## NTA1 (Protein N-terminal amidase), Saccharomyces cerevisiae

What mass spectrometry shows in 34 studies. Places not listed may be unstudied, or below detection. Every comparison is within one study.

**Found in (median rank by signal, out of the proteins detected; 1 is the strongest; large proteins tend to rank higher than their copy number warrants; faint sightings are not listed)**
• cultured cells; rank 2200 of 3800 (26 studies, middle half 1900 to 2500)

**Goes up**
• wild-type Saccharomyces cerevisiae cells grown in SCD medium | tunicamycin (4 h) vs untreated | 2.2-fold (n=4)
• wild-type Saccharomyces cerevisiae cells grown in SCD medium | rpn4 deletion vs wild type, both untreated | 1.7-fold (n=4)
• Saccharomyces cerevisiae cells | 42 °C for 60 min vs 25 °C, Hsf1-depleted Msn2/4-deleted cells | quantified only in Mutant pellet 42C (n=3)
• Saccharomyces cerevisiae cells | 37 °C for 60 min vs 25 °C, Hsf1-depleted Msn2/4-deleted cells | quantified only in Mutant pellet 37C (n=3)
• Saccharomyces cerevisiae cells | UPF3 deletion vs wild type | 2.1-fold (n=4)
• Saccharomyces cerevisiae BY4741 cells | 2 h glycerol at 37°C vs glucose, wild type | 1.5-fold (n=4)
• whole-cell homogenate of Saccharomyces cerevisiae (strain SSY122) cells grown in SCD medium | 8 mM DTT (2 h) vs untreated | 3.8-fold (n=3)
• whole-cell homogenate of Saccharomyces cerevisiae (strain SSY122) cells grown in SCD medium | 2 ug/ml tunicamycin (3 h) vs untreated | 2.3-fold (n=3)
• Saccharomyces cerevisiae cells | ethanol vs glucose as carbon source, wild type | 1.7-fold (n=4)

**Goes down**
• soluble fraction of Saccharomyces cerevisiae cultures | 46 °C for 10 min vs 25 °C | quantified only in 25 °C (n=3)
• soluble fraction of Saccharomyces cerevisiae cultures | 46 °C for 30 min vs 25 °C | quantified only in 25 °C (n=3)
• mitochondria isolated from Saccharomyces cerevisiae YPH499 cells | Sam37 S194E,S199E,T201E phosphomimetic mutant vs wild type, both at 37 °C | 2-fold (n=4)
• mitochondria isolated from Saccharomyces cerevisiae YPH499 cells | 37 °C vs 23 °C in wild type | 2.1-fold (n=4)

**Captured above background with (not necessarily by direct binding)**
• pull-downs with peptide-coupled SulfoLink beads from cytosolic fractions of Saccharomyces cerevisiae grown on glycerol medium | Tom6 wild-type trap-peptide pull-down vs cysteine-blocked control beads | quantified only in Tom6 wt peptide (n=3)
• pull-downs with peptide-coupled SulfoLink beads from cytosolic fractions of Saccharomyces cerevisiae grown on glycerol medium | Tom6 Pfa trap-peptide pull-down vs cysteine-blocked control beads | quantified only in Tom6 Pfa peptide (n=3)